## Gingerglycolipid A

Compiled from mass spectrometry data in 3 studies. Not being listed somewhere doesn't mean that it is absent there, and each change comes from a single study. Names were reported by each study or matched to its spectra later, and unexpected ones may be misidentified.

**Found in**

- mother bulb (Corydalis yanhusuo); 1 study
- son bulb (Corydalis yanhusuo); 1 study
- fruit (Eriobotrya japonica); 1 study
- fruit (Prunus armeniaca); 1 study

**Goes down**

- mother bulbs of field-grown Corydalis yanhusuo | maturity period vs expansion period | 1.6× (n=3)
- son bulbs of field-grown Corydalis yanhusuo | maturity period vs expansion period | 1.7× (n=3)